## Drosophila melanogaster Dmel\CG32164 (Artemis, isoform B) [M9PFR8]

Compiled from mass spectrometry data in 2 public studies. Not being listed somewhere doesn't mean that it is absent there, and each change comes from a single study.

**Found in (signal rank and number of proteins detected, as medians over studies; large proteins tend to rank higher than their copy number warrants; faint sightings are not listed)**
• midgut | #960 of 1400 (1 study)

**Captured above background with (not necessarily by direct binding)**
• NeutrAvidin pull-downs of biotinylated proteins from fat body of Drosophila melanogaster larvae 6 h after wing imaginal disc ablation; Golgi Mgat2-TurboID vs cytosolic V5-TurboID labeling: 36× (n=3)
• NeutrAvidin pull-downs of biotinylated proteins from fat body of Drosophila melanogaster larvae 6 h after wing imaginal disc ablation; ER BirA*G3-ER vs cytosolic V5-TurboID labeling: 17× (n=3)
• NeutrAvidin pull-downs of biotinylated proteins from fat body of Drosophila melanogaster larvae 6 h after wing imaginal disc ablation; Golgi Mgat2-TurboID vs lacZ without TurboID: 29× (n=3)